== Acute isoproterenol versus saline in whole hearts of non-diabetic mice: polar metabolites by negative-mode HILIC LC-MS ==

Non-diabetic adult mice under isoflurane anesthesia were injected intraperitoneally with either the beta-adrenergic agonist isoproterenol or saline. Five minutes later the whole heart was excised, rinsed and flash-frozen. Isoproterenol mimics sympathetic stimulation, raising heart rate and contractility and with them the heart's energy demand.

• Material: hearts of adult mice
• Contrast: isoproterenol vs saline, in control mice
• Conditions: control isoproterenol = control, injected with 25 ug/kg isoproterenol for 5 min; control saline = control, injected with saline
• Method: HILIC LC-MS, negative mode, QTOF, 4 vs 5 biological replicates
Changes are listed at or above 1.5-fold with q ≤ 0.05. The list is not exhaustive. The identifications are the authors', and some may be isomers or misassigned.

Of 19 compounds tested, 1 was higher and none lower in “control isoproterenol” than in “control saline”.

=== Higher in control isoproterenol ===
compound,factor
AMP,2.6x

AMP rose after isoproterenol. This fits faster ATP turnover in a heart driven harder by beta-adrenergic stimulation. Only a small panel of metabolites was measured, and the exposure lasted just minutes, so slower metabolic adaptations would not show up here.